== Auxin-induced depletion of SNA-3 in C. elegans embryo extracts ==

SNA-3 is a nematode-specific protein of the SmY snRNP that is implicated in spliced leader trans-splicing. Embryos expressing SNA-3 fused to an auxin-inducible degron, together with the TIR1(F79G) ubiquitin ligase adaptor, were treated for 1 h with the synthetic auxin 5-Ph-IAA-AM or with DMSO. Auxin binding lets TIR1 direct the degron-tagged protein to the proteasome. Whole extracts were then compared by label-free mass spectrometry.

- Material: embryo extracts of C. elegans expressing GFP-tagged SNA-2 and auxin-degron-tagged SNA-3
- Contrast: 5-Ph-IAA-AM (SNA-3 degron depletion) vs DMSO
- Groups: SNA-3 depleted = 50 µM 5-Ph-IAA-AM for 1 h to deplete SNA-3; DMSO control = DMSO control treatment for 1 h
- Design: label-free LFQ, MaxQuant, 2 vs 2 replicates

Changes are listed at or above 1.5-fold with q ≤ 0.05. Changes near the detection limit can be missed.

Of 1260 proteins compared, 1 was higher and 23 lower in “SNA-3 depleted” than in “DMSO control”.

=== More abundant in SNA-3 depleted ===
gene,protein,fold,consistent_replicates
nol-56,Nucleolar protein 56,1.6x,2/2

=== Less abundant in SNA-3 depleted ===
gene,protein_name,fold,consistent_replicates
rab-8,Rab8,3.1x,2/2
aman-1,Alpha-mannosidase,2.9x,2/2
uso-1,Uso1_p115_head domain-containing protein,2.8x,2/2
atp-4,"ATP synthase-coupling factor 6, mitochondrial",2.5x,2/2
ubc-9,SUMO-conjugating enzyme UBC9,2.5x,2/2
vha-20,Vacuolar H ATPase,2.4x,2/2
CELE_T05F1.2,F-box associated domain-containing protein,2.4x,2/2
unc-112,Protein unc-112,2.2x,2/2
rml-3,"dTDP-4-dehydrorhamnose 3,5-epimerase",2.1x,2/2
alh-9,Putative aldehyde dehydrogenase family 7 member A1 homolog,2x,2/2
ubh-1,Ubiquitin carboxyl-terminal hydrolase,2x,2/2
met-2,Histone-lysine N-methyltransferase met-2,1.9x,2/2
dtmk-1,Thymidylate kinase,1.9x,2/2
eak-7,MTOR-associated protein MEAK7,1.8x,2/2
rplp-2.1,Large ribosomal subunit protein P2,1.8x,2/2
icl-1,Bifunctional glyoxylate cycle protein,1.8x,2/2
mek-1,Dual specificity mitogen-activated protein kinase kinase mek-1,1.7x,2/2
CELE_Y69A2AR.18,F-ATPase gamma subunit,1.6x,2/2
nra-4,Nicotinic receptor-associated protein 4,1.6x,2/2
erp-44.1,Thioredoxin domain-containing protein,1.5x,2/2
nex-1,Annexin,1.5x,2/2
atp-5,"ATP synthase subunit d, mitochondrial",1.5x,2/2

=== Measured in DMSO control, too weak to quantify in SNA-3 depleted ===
gene,name,replicates_detected
sna-3,NADAR domain-containing protein,2/2

SNA-3 was detected only in the DMSO-treated extracts, consistent with efficient degron-mediated removal. The other changes are modest and mostly decreases, and they include three mitochondrial ATP synthase subunits. They arose within a 1 h treatment, so they should be read cautiously; they may reflect noise or auxin-related effects rather than consequences of SNA-3 loss.